NAA50 (N-acetyltransferase domain-containing protein) in Gallus gallus

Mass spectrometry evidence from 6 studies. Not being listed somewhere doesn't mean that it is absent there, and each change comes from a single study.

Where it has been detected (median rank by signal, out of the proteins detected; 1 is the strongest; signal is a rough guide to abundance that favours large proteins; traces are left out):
- midbrain — #980 of 5800 (1 study)
- DT40 cells — #1000 of 5100 (2 studies, 990 to 1000)
- chondrogenic micromass culture — #1600 of 5900 (1 study)
- embryonic fibroblasts — #1300 of 2300 (1 study)
- bursa of Fabricius (Gallus gallus with Reticuloendotheliosis virus) — #3600 of 5600 (1 study)